Title: CMKLR2 – Chemerin-like receptor 2, Homo sapiens

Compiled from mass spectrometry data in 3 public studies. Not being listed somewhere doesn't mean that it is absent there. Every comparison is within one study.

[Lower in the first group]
• human 1BR3-hTERT immortalized fibroblasts | 6 Gy irradiation (48 h) vs untreated, in PBRM1 knockout cells | 1.5-fold (n=2)
• human HFFF-TERT fibroblasts, cell-surface glycoprotein enrichment | vaccinia virus infection (18 h) vs mock | 1.9-fold (n=2)

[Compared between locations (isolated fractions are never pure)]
• extracellular vesicles from human MDA-MB-231 breast cancer cells | MoVes vs small EVs | 3.1-fold lower (n=3)